Drosophila melanogaster CG9512 CG9512, isoform A

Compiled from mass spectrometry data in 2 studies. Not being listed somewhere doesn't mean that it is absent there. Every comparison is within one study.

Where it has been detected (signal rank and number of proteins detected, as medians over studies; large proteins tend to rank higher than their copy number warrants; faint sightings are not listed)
whole body [rank 580 of 3100 (1 study)]

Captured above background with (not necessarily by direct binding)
Golgi Mgat2-TurboID vs cytosolic V5-TurboID labeling — NeutrAvidin pull-downs of biotinylated proteins from fat body of Drosophila melanogaster larvae 6 h after wing imaginal disc ablation — 65x (n=3)
ER BirA*G3-ER vs cytosolic V5-TurboID labeling — NeutrAvidin pull-downs of biotinylated proteins from fat body of Drosophila melanogaster larvae 6 h after wing imaginal disc ablation — 210x (n=3)
Golgi Mgat2-TurboID vs lacZ without TurboID — NeutrAvidin pull-downs of biotinylated proteins from fat body of Drosophila melanogaster larvae 6 h after wing imaginal disc ablation — 4.9x (n=3)
Golgi Mgat2-TurboID vs cytosolic V5-TurboID labeling — NeutrAvidin pull-downs of biotinylated proteins from fat body of Drosophila melanogaster larvae 0 h after wing imaginal disc ablation — 49x (n=3); this study has 4 more such comparisons